# Mesocricetus auratus Rab8a (Ras-related protein Rab-8A) [A0A1U7REJ8]

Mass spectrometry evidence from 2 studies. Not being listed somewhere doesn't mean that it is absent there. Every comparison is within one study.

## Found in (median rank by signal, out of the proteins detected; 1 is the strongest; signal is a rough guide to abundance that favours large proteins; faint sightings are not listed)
- BHK-21 cells; #2000 of 7000 (1 study)
- inferior colliculus; #2100 of 5000 (1 study)

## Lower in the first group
- 4 °C cold exposure vs 37 °C, in hamster BHK-21 fibroblast cells: 1.3× (n=4)